== Rattus norvegicus Tcf12 – Transcription factor 12 ==

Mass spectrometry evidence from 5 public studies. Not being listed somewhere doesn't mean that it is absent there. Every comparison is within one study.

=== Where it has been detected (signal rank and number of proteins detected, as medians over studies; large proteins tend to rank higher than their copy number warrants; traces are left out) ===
- thymus: no. 2200 of 3800 (1 study)
- cultured neuronal cells: no. 3900 of 6300 (1 study)
- heart primordium: no. 4300 of 7200 (1 study)
- INS-1E cells: no. 6900 of 10000 (1 study)

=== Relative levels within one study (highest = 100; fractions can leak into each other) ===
- fractions of INS-1E cells: nucleus 100, whole 18, membranes 14, cytoplasm 9

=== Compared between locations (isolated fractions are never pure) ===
- nucleus vs total lysate — Rattus norvegicus INS-1E cells — 5.2x higher (n=3)

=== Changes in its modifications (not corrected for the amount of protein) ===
- S333 phosphorylation (P51514): thapsigargin vs untreated — differentiated rat L6 myotubes — 1.8x higher (n=4)
- S333 phosphorylation (P51514): hyperosmotic stress vs untreated — differentiated rat L6 myotubes — 2.2x higher (n=3)
- S583 phosphorylation (P51514): aripiprazole vs untreated — differentiated rat L6 myotubes — quantified only in aripiprazole (n=4)
- S79 phosphorylation (P51514): hyperosmotic stress vs untreated — differentiated rat L6 myotubes — 2.7x higher (n=3)
- S83 phosphorylation (P51514): hyperosmotic stress vs untreated — differentiated rat L6 myotubes — 2.6x higher (n=3)